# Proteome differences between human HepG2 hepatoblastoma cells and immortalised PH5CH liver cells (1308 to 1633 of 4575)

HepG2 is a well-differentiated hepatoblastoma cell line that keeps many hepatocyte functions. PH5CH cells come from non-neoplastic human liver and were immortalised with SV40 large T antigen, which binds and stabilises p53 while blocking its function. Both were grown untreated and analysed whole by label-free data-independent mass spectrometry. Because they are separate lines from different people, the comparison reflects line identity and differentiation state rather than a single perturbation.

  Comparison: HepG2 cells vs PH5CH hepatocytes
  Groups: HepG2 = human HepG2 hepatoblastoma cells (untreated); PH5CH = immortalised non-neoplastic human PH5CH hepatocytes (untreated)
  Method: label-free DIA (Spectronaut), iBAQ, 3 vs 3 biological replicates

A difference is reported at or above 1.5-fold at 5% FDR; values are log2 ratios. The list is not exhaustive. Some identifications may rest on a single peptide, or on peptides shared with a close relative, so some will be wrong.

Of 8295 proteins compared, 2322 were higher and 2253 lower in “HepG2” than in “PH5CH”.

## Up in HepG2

| gene name | protein name | log2 ratio | same direction in |
| --- | --- | --- | --- |
| TM9SF1 | Transmembrane 9 superfamily member 1 | +2.4 | 3/3 |
| HOGA1 | 4-hydroxy-2-oxoglutarate aldolase, mitochondrial | +2.4 | 3/3 |
| UBD | Ubiquitin D | +2.4 | 3/3 |
| DGUOK | Deoxyguanosine kinase, mitochondrial | +2.4 | 3/3 |
| ARHGAP27 | Rho GTPase-activating protein 27 | +2.4 | 3/3 |
| FARP2 | FERM, ARHGEF and pleckstrin domain-containing protein 2 | +2.3 | 3/3 |
| COMTD1 | Catechol O-methyltransferase domain-containing protein 1 | +2.3 | 3/3 |
| GAA | Lysosomal alpha-glucosidase | +2.3 | 3/3 |
| ADCY2 | Adenylate cyclase type 2 | +2.3 | 3/3 |
| WIPI1 | WD repeat domain phosphoinositide-interacting protein 1 | +2.3 | 3/3 |
| CLCN6 | H(+)/Cl(-) exchange transporter 6 | +2.3 | 3/3 |
| DHRS1 | Dehydrogenase/reductase SDR family member 1 | +2.3 | 3/3 |
| GPAT3 | Glycerol-3-phosphate acyltransferase 3 | +2.3 | 3/3 |
| PANK1 | Pantothenate kinase 1 | +2.3 | 3/3 |
| GCLC | Glutamate--cysteine ligase catalytic subunit | +2.3 | 3/3 |
| PEBP1 | Phosphatidylethanolamine-binding protein 1 | +2.3 | 3/3 |
| EHBP1 | EH domain-binding protein 1 | +2.3 | 3/3 |
| HSP90AB4P | Putative heat shock protein HSP 90-beta 4 | +2.3 | 3/3 |
| MGST2 | Microsomal glutathione S-transferase 2 | +2.3 | 3/3 |
| NDUFB7 | NADH dehydrogenase [ubiquinone] 1 beta subcomplex subunit 7 | +2.3 | 3/3 |
| PHKA1 | Phosphorylase b kinase regulatory subunit alpha, skeletal muscle isoform | +2.3 | 3/3 |
| PDK1 | [Pyruvate dehydrogenase (acetyl-transferring)] kinase isozyme 1, mitochondrial | +2.3 | 3/3 |
| KLHDC2 | Kelch domain-containing protein 2 | +2.3 | 3/3 |
| EPB41 | Protein 4.1 | +2.3 | 3/3 |
| IFNGR1 | Interferon gamma receptor 1 | +2.3 | 3/3 |
| HYOU1 | Hypoxia up-regulated protein 1 | +2.3 | 3/3 |
| FUCA2 | Plasma alpha-L-fucosidase | +2.3 | 3/3 |
| SPG7 | Mitochondrial inner membrane m-AAA protease component paraplegin | +2.3 | 3/3 |
| PLEKHA7 | Pleckstrin homology domain-containing family A member 7 | +2.3 | 3/3 |
| WNK2 | Serine/threonine-protein kinase WNK2 | +2.3 | 3/3 |
| MGRN1 | E3 ubiquitin-protein ligase MGRN1 | +2.3 | 3/3 |
| PISD | Phosphatidylserine decarboxylase proenzyme, mitochondrial | +2.3 | 3/3 |
| STX18 | Syntaxin-18 | +2.3 | 3/3 |
| HEXIM2 | Protein HEXIM2 | +2.3 | 3/3 |
| NYNRIN | Protein NYNRIN | +2.3 | 3/3 |
| NAGLU | Alpha-N-acetylglucosaminidase | +2.2 | 3/3 |
| IBTK | Inhibitor of Bruton tyrosine kinase | +2.2 | 3/3 |
| BNIP3 | BCL2/adenovirus E1B 19 kDa protein-interacting protein 3 | +2.2 | 3/3 |
| CRYBG1 | Beta/gamma crystallin domain-containing protein 1 | +2.2 | 3/3 |
| WEE1 | Wee1-like protein kinase | +2.2 | 3/3 |
| SULT1A1 | Sulfotransferase 1A1 | +2.2 | 3/3 |
| SMPD2 | Sphingomyelin phosphodiesterase 2 | +2.2 | 3/3 |
| HDHD3 | Haloacid dehalogenase-like hydrolase domain-containing protein 3 | +2.2 | 3/3 |
| SCRN2 | Secernin-2 | +2.2 | 3/3 |
| GTPBP6 | Putative GTP-binding protein 6 | +2.2 | 3/3 |
| HSD17B8 | (3R)-3-hydroxyacyl-CoA dehydrogenase | +2.2 | 3/3 |
| QDPR | Dihydropteridine reductase | +2.2 | 3/3 |
| SGSH | N-sulphoglucosamine sulphohydrolase | +2.2 | 3/3 |
| SELENOK | Selenoprotein K | +2.2 | 3/3 |
| EXOG | Nuclease EXOG, mitochondrial | +2.2 | 3/3 |
| ASS1 | Argininosuccinate synthase | +2.2 | 3/3 |
| AKAP1 | A-kinase anchor protein 1, mitochondrial | +2.2 | 3/3 |
| STAT5B | Signal transducer and activator of transcription 5B | +2.2 | 3/3 |
| SLC12A6 | Solute carrier family 12 member 6 | +2.2 | 3/3 |
| ZCCHC9 | Zinc finger CCHC domain-containing protein 9 | +2.2 | 3/3 |
| PRXL2A | Peroxiredoxin-like 2A | +2.2 | 3/3 |
| BBS7 | BBSome complex member BBS7 | +2.2 | 3/3 |
| TPP1 | Tripeptidyl-peptidase 1 | +2.2 | 3/3 |
| FERMT1 | Fermitin family homolog 1 | +2.2 | 3/3 |
| COBLL1 | Cordon-bleu protein-like 1 | +2.2 | 3/3 |
| SPRYD4 | SPRY domain-containing protein 4 | +2.2 | 3/3 |
| RBBP9 | Serine hydrolase RBBP9 | +2.2 | 3/3 |
| MPST | 3-mercaptopyruvate sulfurtransferase | +2.2 | 3/3 |
| ISOC1 | Isochorismatase domain-containing protein 1 | +2.2 | 3/3 |
| OGFOD3 | 2-oxoglutarate and iron-dependent oxygenase domain-containing protein 3 | +2.1 | 3/3 |
| ENO3 | Beta-enolase | +2.1 | 3/3 |
| TMEM41A | Transmembrane protein 41A | +2.1 | 3/3 |
| OPLAH | 5-oxoprolinase | +2.1 | 3/3 |
| HMOX1 | Heme oxygenase 1 | +2.1 | 3/3 |
| RNF31 | E3 ubiquitin-protein ligase RNF31 | +2.1 | 3/3 |
| NDUFA7 | NADH dehydrogenase [ubiquinone] 1 alpha subcomplex subunit 7 | +2.1 | 3/3 |
| CTDSP1 | Carboxy-terminal domain RNA polymerase II polypeptide A small phosphatase 1 | +2.1 | 3/3 |
| DAB2IP | Disabled homolog 2-interacting protein | +2.1 | 3/3 |
| DNAJC25 | DnaJ homolog subfamily C member 25 | +2.1 | 3/3 |
| RSAD1 | Radical S-adenosyl methionine domain-containing protein 1, mitochondrial | +2.1 | 3/3 |
| PKP3 | Plakophilin-3 | +2.1 | 3/3 |
| SFXN4 | Sideroflexin-4 | +2.1 | 3/3 |
| TMEM120A | Transmembrane protein 120A | +2.1 | 3/3 |
| HSDL2 | Hydroxysteroid dehydrogenase-like protein 2 | +2.1 | 3/3 |
| OXSM | 3-oxoacyl-[acyl-carrier-protein] synthase, mitochondrial | +2.1 | 3/3 |
| PREB | Guanine nucleotide-exchange factor SEC12 | +2.1 | 3/3 |
| GSTA1 | Glutathione S-transferase A1 | +2.1 | 3/3 |
| LARP1B | La-related protein 1B | +2.1 | 3/3 |
| CTSC | Dipeptidyl peptidase 1 | +2.1 | 3/3 |
| ACADS | Short-chain specific acyl-CoA dehydrogenase, mitochondrial | +2.1 | 3/3 |
| PDIA6 | Protein disulfide-isomerase A6 | +2.1 | 3/3 |
| MARS2 | Methionine--tRNA ligase, mitochondrial | +2.1 | 3/3 |
| MCEE | Methylmalonyl-CoA epimerase, mitochondrial | +2.1 | 3/3 |
| PDIA5 | Protein disulfide-isomerase A5 | +2.1 | 3/3 |
| SAPCD2 | Suppressor APC domain-containing protein 2 | +2.1 | 3/3 |
| SYNJ2 | Synaptojanin-2 | +2.1 | 3/3 |
| TRIM4 | E3 ubiquitin-protein ligase TRIM4 | +2.1 | 3/3 |
| DAAM1 | Disheveled-associated activator of morphogenesis 1 | +2.1 | 3/3 |
| AKR1B10 | Aldo-keto reductase family 1 member B10 | +2.1 | 3/3 |
| PRMT6 | Protein arginine N-methyltransferase 6 | +2.1 | 3/3 |
| H1-0 | Histone H1.0 | +2.0 | 3/3 |
| GMPR2 | GMP reductase 2 | +2.0 | 3/3 |
| MAPKAPK3 | MAP kinase-activated protein kinase 3 | +2.0 | 3/3 |
| MAN2A1 | Alpha-mannosidase 2 | +2.0 | 3/3 |
| ALKBH6 | Probable RNA/DNA demethylase ALKBH6 | +2.0 | 3/3 |
| RALGAPA1 | Ral GTPase-activating protein subunit alpha-1 | +2.0 | 3/3 |
| HADHB | Trifunctional enzyme subunit beta, mitochondrial | +2.0 | 3/3 |
| NDUFS5 | NADH dehydrogenase [ubiquinone] iron-sulfur protein 5 | +2.0 | 3/3 |
| DNAH3 | Dynein axonemal heavy chain 3 | +2.0 | 3/3 |
| ABHD3 | Phospholipase ABHD3 | +2.0 | 3/3 |
| CTNNB1 | Catenin beta-1 | +2.0 | 3/3 |
| ADGRG6 | Adhesion G-protein coupled receptor G6 | +2.0 | 3/3 |
| ATRN | Attractin | +2.0 | 3/3 |
| MT-ND5 | NADH-ubiquinone oxidoreductase chain 5 | +2.0 | 3/3 |
| LIMK2 | LIM domain kinase 2 | +2.0 | 3/3 |
| ESPN | Espin | +2.0 | 3/3 |
| PTGR3 | Prostaglandin reductase 3 | +2.0 | 3/3 |
| MRPL52 | Large ribosomal subunit protein mL52 | +2.0 | 3/3 |
| SNTA1 | Alpha-1-syntrophin | +2.0 | 3/3 |
| DUS3L | tRNA-dihydrouridine(47) synthase [NAD(P)(+)]-like | +2.0 | 3/3 |
| AGPAT5 | 1-acyl-sn-glycerol-3-phosphate acyltransferase epsilon | +2.0 | 3/3 |
| HS2ST1 | Heparan sulfate 2-O-sulfotransferase 1 | +2.0 | 3/3 |
| COMT | Catechol O-methyltransferase | +2.0 | 3/3 |
| CPOX | Oxygen-dependent coproporphyrinogen-III oxidase, mitochondrial | +2.0 | 3/3 |
| ECI2 | Enoyl-CoA delta isomerase 2 | +2.0 | 3/3 |
| SEL1L | Protein sel-1 homolog 1 | +2.0 | 3/3 |
| MTHFD2 | Bifunctional methylenetetrahydrofolate dehydrogenase/cyclohydrolase, mitochondrial | +2.0 | 3/3 |
| TXNRD2 | Thioredoxin reductase 2, mitochondrial | +2.0 | 3/3 |
| HADHA | Trifunctional enzyme subunit alpha, mitochondrial | +2.0 | 3/3 |
| COQ8A | Atypical kinase COQ8A, mitochondrial | +2.0 | 3/3 |
| P2RX4 | P2X purinoceptor 4 | +2.0 | 3/3 |
| LONP1 | Lon protease homolog, mitochondrial | +2.0 | 3/3 |
| PNPO | Pyridoxine-5'-phosphate oxidase | +2.0 | 3/3 |
| SIAE | Sialate O-acetylesterase | +2.0 | 3/3 |
| KIRREL3-AS3 | Putative uncharacterized protein KIRREL3-AS3 | +2.0 | 3/3 |
| RRBP1 | Ribosome-binding protein 1 | +2.0 | 3/3 |
| LLGL2 | LLGL scribble cell polarity complex component 2 | +2.0 | 3/3 |
| ANKRD28 | Serine/threonine-protein phosphatase 6 regulatory ankyrin repeat subunit A | +2.0 | 3/3 |
| KAZN | Kazrin | +2.0 | 3/3 |
| THNSL1 | Threonine synthase-like 1 | +2.0 | 3/3 |
| ALG14 | UDP-N-acetylglucosamine transferase subunit ALG14 | +2.0 | 3/3 |
| SLC9A1 | Sodium/hydrogen exchanger 1 | +2.0 | 3/3 |
| CNP | 2',3'-cyclic-nucleotide 3'-phosphodiesterase | +2.0 | 3/3 |
| RUSF1 | RUS family member 1 | +2.0 | 3/3 |
| SOD2 | Superoxide dismutase [Mn], mitochondrial | +2.0 | 3/3 |
| ACAT1 | Acetyl-CoA acetyltransferase, mitochondrial | +2.0 | 3/3 |
| TTC7A | Tetratricopeptide repeat protein 7A | +2.0 | 3/3 |
| QPCTL | Glutaminyl-peptide cyclotransferase-like protein | +2.0 | 3/3 |
| ETFB | Electron transfer flavoprotein subunit beta | +2.0 | 3/3 |
| AS3MT | Arsenite methyltransferase | +2.0 | 3/3 |
| DUS1L | tRNA-dihydrouridine(16/17) synthase [NAD(P)(+)]-like | +2.0 | 3/3 |
| CADM1 | Cell adhesion molecule 1 | +2.0 | 3/3 |
| ANK2 | Ankyrin-2 | +2.0 | 3/3 |
| OS9 | Protein OS-9 | +1.9 | 3/3 |
| SLC25A10 | Mitochondrial dicarboxylate carrier | +1.9 | 3/3 |
| ACSF3 | Malonate--CoA ligase ACSF3, mitochondrial | +1.9 | 3/3 |
| ARSA | Arylsulfatase A | +1.9 | 3/3 |
| PTPRS | Receptor-type tyrosine-protein phosphatase S | +1.9 | 3/3 |
| SLC25A1 | Tricarboxylate transport protein, mitochondrial | +1.9 | 3/3 |
| MRS2 | Magnesium transporter MRS2 homolog, mitochondrial | +1.9 | 3/3 |
| GSR | Glutathione reductase, mitochondrial | +1.9 | 3/3 |
| NDUFS2 | NADH dehydrogenase [ubiquinone] iron-sulfur protein 2, mitochondrial | +1.9 | 3/3 |
| ATP11A | Phospholipid-transporting ATPase IH | +1.9 | 3/3 |
| AGFG2 | Arf-GAP domain and FG repeat-containing protein 2 | +1.9 | 3/3 |
| TMEM242 | Transmembrane protein 242 | +1.9 | 3/3 |
| SMYD2 | N-lysine methyltransferase SMYD2 | +1.9 | 3/3 |
| GGCX | Vitamin K-dependent gamma-carboxylase | +1.9 | 3/3 |

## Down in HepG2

| gene | name | log2 ratio | same direction in |
| --- | --- | --- | --- |
| TAX1BP3 | Tax1-binding protein 3 | -2.3 | 3/3 |
| SAMD4A | Protein Smaug homolog 1 | -2.3 | 3/3 |
| XRCC3 | DNA repair protein XRCC3 | -2.3 | 2/2 |
| MYH11 | Myosin-11 | -2.3 | 3/3 |
| DLGAP5 | Disks large-associated protein 5 | -2.3 | 3/3 |
| KIF4A | Chromosome-associated kinesin KIF4A | -2.3 | 3/3 |
| KIF2C | Kinesin-like protein KIF2C | -2.3 | 3/3 |
| PYROXD1 | Pyridine nucleotide-disulfide oxidoreductase domain-containing protein 1 | -2.3 | 3/3 |
| PEX7 | Peroxisomal targeting signal 2 receptor | -2.3 | 3/3 |
| SLC26A2 | Sulfate transporter | -2.3 | 3/3 |
| TTK | Dual specificity protein kinase TTK | -2.3 | 3/3 |
| MTPN | Myotrophin | -2.3 | 3/3 |
| NABP1 | SOSS complex subunit B2 | -2.3 | 2/2 |
| PFDN5 | Prefoldin subunit 5 | -2.3 | 3/3 |
| DOHH | Deoxyhypusine hydroxylase | -2.3 | 3/3 |
| KCTD9 | BTB/POZ domain-containing protein KCTD9 | -2.3 | 3/3 |
| CDCA3 | Cell division cycle-associated protein 3 | -2.3 | 3/3 |
| EXT1 | Exostosin-1 | -2.3 | 3/3 |
| SPDL1 | Protein Spindly | -2.3 | 3/3 |
| TPM4 | Tropomyosin alpha-4 chain | -2.3 | 3/3 |
| UBE2C | Ubiquitin-conjugating enzyme E2 C | -2.3 | 3/3 |
| CENPK | Centromere protein K | -2.3 | 3/3 |
| RFTN1 | Raftlin | -2.3 | 3/3 |
| ARHGEF18 | Rho guanine nucleotide exchange factor 18 | -2.3 | 3/3 |
| SURF2 | Surfeit locus protein 2 | -2.3 | 3/3 |
| CDCA8 | Borealin | -2.3 | 3/3 |
| MIEN1 | Migration and invasion enhancer 1 | -2.3 | 3/3 |
| LRRC20 | Leucine-rich repeat-containing protein 20 | -2.3 | 3/3 |
| GINS2 | DNA replication complex GINS protein PSF2 | -2.3 | 3/3 |
| CDCA5 | Sororin | -2.3 | 3/3 |
| ODF2 | Outer dense fiber protein 2 | -2.3 | 3/3 |
| PJA1 | E3 ubiquitin-protein ligase Praja-1 | -2.3 | 2/2 |
| DAB2 | Disabled homolog 2 | -2.3 | 3/3 |
| ECE1 | Endothelin-converting enzyme 1 | -2.3 | 3/3 |
| KIF18B | Kinesin-like protein KIF18B | -2.3 | 3/3 |
| BAD | Bcl2-associated agonist of cell death | -2.3 | 3/3 |
| CD63 | CD63 antigen | -2.3 | 3/3 |
| CYTH3 | Cytohesin-3 | -2.3 | 3/3 |
| FADD | FAS-associated death domain protein | -2.2 | 3/3 |
| FDX2 | Ferredoxin-2, mitochondrial | -2.2 | 3/3 |
| LSM5 | U6 snRNA-associated Sm-like protein LSm5 | -2.2 | 3/3 |
| TASOR | Protein TASOR | -2.2 | 3/3 |
| RFLNB | Refilin-B | -2.2 | 3/3 |
| ITFG2 | KICSTOR complex protein ITFG2 | -2.2 | 3/3 |
| TSC22D4 | TSC22 domain family protein 4 | -2.2 | 3/3 |
| TOM1L2 | TOM1-like protein 2 | -2.2 | 3/3 |
| CLTB | Clathrin light chain B | -2.2 | 3/3 |
| BAG3 | BAG family molecular chaperone regulator 3 | -2.2 | 3/3 |
| VCAM1 | Vascular cell adhesion protein 1 | -2.2 | 2/2 |
| MUS81 | Structure-specific endonuclease subunit MUS81 | -2.2 | 2/2 |
| POLE3 | DNA polymerase epsilon subunit 3 | -2.2 | 3/3 |
| FIRRM | FIGNL1-interacting regulator of recombination and mitosis | -2.2 | 2/2 |
| BANF1 | Barrier-to-autointegration factor | -2.2 | 3/3 |
| POLA2 | DNA polymerase alpha subunit B | -2.2 | 3/3 |
| STC2 | Stanniocalcin-2 | -2.2 | 3/3 |
| TK1 | Thymidine kinase, cytosolic | -2.2 | 3/3 |
| LMBRD2 | G-protein coupled receptor-associated protein LMBRD2 | -2.2 | 3/3 |
| ERBIN | Erbin | -2.2 | 3/3 |
| YWHAZ | 14-3-3 protein zeta/delta | -2.2 | 3/3 |
| CYLD | Ubiquitin carboxyl-terminal hydrolase CYLD | -2.2 | 3/3 |
| NCAPH | Condensin complex subunit 2 | -2.2 | 3/3 |
| CRTC3 | CREB-regulated transcription coactivator 3 | -2.2 | 3/3 |
| NUMBL | Numb-like protein | -2.2 | 2/2 |
| TSC22D1 | TSC22 domain family protein 1 | -2.2 | 3/3 |
| KANK2 | KN motif and ankyrin repeat domain-containing protein 2 | -2.2 | 3/3 |
| SEMA4B | Semaphorin-4B | -2.2 | 3/3 |
| CSRP1 | Cysteine and glycine-rich protein 1 | -2.2 | 3/3 |
| KCTD10 | BTB/POZ domain-containing adapter for CUL3-mediated RhoA degradation protein 3 | -2.2 | 3/3 |
| PRDM2 | PR domain zinc finger protein 2 | -2.2 | 3/3 |
| LAMB3 | Laminin subunit beta-3 | -2.2 | 3/3 |
| CDK2 | Cyclin-dependent kinase 2 | -2.2 | 3/3 |
| HYPK | Huntingtin-interacting protein K | -2.2 | 3/3 |
| VAMP5 | Vesicle-associated membrane protein 5 | -2.2 | 3/3 |
| CC2D1A | Coiled-coil and C2 domain-containing protein 1A | -2.2 | 3/3 |
| BAK1 | Bcl-2 homologous antagonist/killer | -2.2 | 3/3 |
| PBK | Lymphokine-activated killer T-cell-originated protein kinase | -2.2 | 3/3 |
| SSNA1 | Microtubule nucleation factor SSNA1 | -2.2 | 3/3 |
| HUS1 | Checkpoint protein HUS1 | -2.2 | 3/3 |
| MND1 | Meiotic nuclear division protein 1 homolog | -2.1 | 3/3 |
| MIS18A | Protein Mis18-alpha | -2.1 | 3/3 |
| PI4KB | Phosphatidylinositol 4-kinase beta | -2.1 | 3/3 |
| EHD1 | EH domain-containing protein 1 | -2.1 | 3/3 |
| LOXL2 | Lysyl oxidase homolog 2 | -2.1 | 3/3 |
| UBE2V2 | Ubiquitin-conjugating enzyme E2 variant 2 | -2.1 | 3/3 |
| MAP7D3 | MAP7 domain-containing protein 3 | -2.1 | 3/3 |
| NRP1 | Neuropilin-1 | -2.1 | 3/3 |
| MDC1 | Mediator of DNA damage checkpoint protein 1 | -2.1 | 3/3 |
| SH3BGRL | Adapter SH3BGRL | -2.1 | 3/3 |
| TRIP13 | Pachytene checkpoint protein 2 homolog | -2.1 | 3/3 |
| GLIPR1 | Glioma pathogenesis-related protein 1 | -2.1 | 3/3 |
| STIL | SCL-interrupting locus protein | -2.1 | 3/3 |
| PTMA | Prothymosin alpha | -2.1 | 3/3 |
| CCDC102A | Coiled-coil domain-containing protein 102A | -2.1 | 2/2 |
| SLC25A29 | Mitochondrial basic amino acids transporter | -2.1 | 3/3 |
| ZNRD2 | Protein ZNRD2 | -2.1 | 3/3 |
| CDC25C | M-phase inducer phosphatase 3 | -2.1 | 3/3 |
| EMD | Emerin | -2.1 | 3/3 |
| MELTF | Melanotransferrin | -2.1 | 3/3 |
| TBC1D2 | TBC1 domain family member 2A | -2.1 | 3/3 |
| DNMT1 | DNA (cytosine-5)-methyltransferase 1 | -2.1 | 3/3 |
| PPP1R14B | Protein phosphatase 1 regulatory subunit 14B | -2.1 | 3/3 |
| MID1IP1 | Mid1-interacting protein 1 | -2.1 | 3/3 |
| TRAF3 | TNF receptor-associated factor 3 | -2.1 | 3/3 |
| CLSPN | Claspin | -2.1 | 3/3 |
| NCAPD2 | Condensin complex subunit 1 | -2.1 | 3/3 |
| CCNB1 | G2/mitotic-specific cyclin-B1 | -2.1 | 3/3 |
| RABIF | Guanine nucleotide exchange factor MSS4 | -2.1 | 3/3 |
| PITPNM1 | Membrane-associated phosphatidylinositol transfer protein 1 | -2.1 | 3/3 |
| SIPA1L3 | Signal-induced proliferation-associated 1-like protein 3 | -2.1 | 3/3 |
| CHMP2A | Charged multivesicular body protein 2a | -2.1 | 3/3 |
| BCAR1 | Breast cancer anti-estrogen resistance protein 1 | -2.1 | 3/3 |
| SMAD3 | Mothers against decapentaplegic homolog 3 | -2.1 | 3/3 |
| UACA | Uveal autoantigen with coiled-coil domains and ankyrin repeats | -2.1 | 3/3 |
| HOMER3 | Homer protein homolog 3 | -2.1 | 3/3 |
| MELK | Maternal embryonic leucine zipper kinase | -2.1 | 3/3 |
| OXCT1 | Succinyl-CoA:3-ketoacid coenzyme A transferase 1, mitochondrial | -2.1 | 3/3 |
| TAS2R1 | Taste receptor type 2 member 1 | -2.1 | 3/3 |
| GINS4 | DNA replication complex GINS protein SLD5 | -2.0 | 3/3 |
| UBL7 | Ubiquitin-like protein 7 | -2.0 | 3/3 |
| FANCI | Fanconi anemia group I protein | -2.0 | 3/3 |
| IL18R1 | Interleukin-18 receptor 1 | -2.0 | 2/2 |
| KLHL7 | Kelch-like protein 7 | -2.0 | 3/3 |
| AFM | Afamin | -2.0 | 3/3 |
| ZHX1 | Zinc fingers and homeoboxes protein 1 | -2.0 | 3/3 |
| TSSK4 | Testis-specific serine/threonine-protein kinase 4 | -2.0 | 3/3 |
| PNPLA6 | Patatin-like phospholipase domain-containing protein 6 | -2.0 | 3/3 |
| SMC4 | Structural maintenance of chromosomes protein 4 | -2.0 | 3/3 |
| PALM2AKAP2 | PALM2-AKAP2 fusion protein | -2.0 | 3/3 |
| TRIO | Triple functional domain protein | -2.0 | 3/3 |
| DCBLD2 | Discoidin, CUB and LCCL domain-containing protein 2 | -2.0 | 3/3 |
| DDX43 | Probable ATP-dependent RNA helicase DDX43 | -2.0 | 3/3 |
| ARL14EP | ARL14 effector protein | -2.0 | 3/3 |
| RAB13 | Ras-related protein Rab-13 | -2.0 | 3/3 |
| SH2D4A | SH2 domain-containing protein 4A | -2.0 | 3/3 |
| RASA3 | Ras GTPase-activating protein 3 | -2.0 | 3/3 |
| STX3 | Syntaxin-3 | -2.0 | 3/3 |
| CENPS | Centromere protein S | -2.0 | 3/3 |
| IFT46 | Intraflagellar transport protein 46 homolog | -2.0 | 2/2 |
| FRYL | Protein furry homolog-like | -2.0 | 3/3 |
| ANXA13 | Annexin A13 | -2.0 | 3/3 |
| CDKN2AIPNL | CDKN2AIP N-terminal-like protein | -2.0 | 3/3 |
| DOCK11 | Dedicator of cytokinesis protein 11 | -2.0 | 2/2 |
| UBE2D3 | Ubiquitin-conjugating enzyme E2 D3 | -2.0 | 3/3 |
| H2AC20 | Histone H2A type 2-C | -2.0 | 3/3 |
| PMF1 | Polyamine-modulated factor 1 | -2.0 | 3/3 |
| GRPEL2 | GrpE protein homolog 2, mitochondrial | -2.0 | 3/3 |
| TUBA4A | Tubulin alpha-4A chain | -2.0 | 3/3 |
| FBXO42 | F-box only protein 42 | -2.0 | 3/3 |
| CTTNBP2NL | CTTNBP2 N-terminal-like protein | -2.0 | 3/3 |
| MCAM | Cell surface glycoprotein MUC18 | -2.0 | 3/3 |
| GON7 | EKC/KEOPS complex subunit GON7 | -2.0 | 3/3 |
| PAGR1 | PAXIP1-associated glutamate-rich protein 1 | -2.0 | 3/3 |
| RIPOR1 | Rho family-interacting cell polarization regulator 1 | -2.0 | 3/3 |
| UBASH3A | Ubiquitin-associated and SH3 domain-containing protein A | -2.0 | 3/3 |
| SIKE1 | Suppressor of IKBKE 1 | -2.0 | 3/3 |
| POLR2D | DNA-directed RNA polymerase II subunit RPB4 | -2.0 | 3/3 |
| TES | Testin | -2.0 | 3/3 |
| SFN | 14-3-3 protein sigma | -2.0 | 3/3 |
| JADE2 | E3 ubiquitin-protein ligase Jade-2 | -2.0 | 3/3 |
| SYAP1 | Synapse-associated protein 1 | -2.0 | 3/3 |
| RASSF7 | Ras association domain-containing protein 7 | -2.0 | 3/3 |
| UBAC1 | Ubiquitin-associated domain-containing protein 1 | -1.9 | 3/3 |
| TNIK | TRAF2 and NCK-interacting protein kinase | -1.9 | 3/3 |
| FBXO28 | F-box only protein 28 | -1.9 | 3/3 |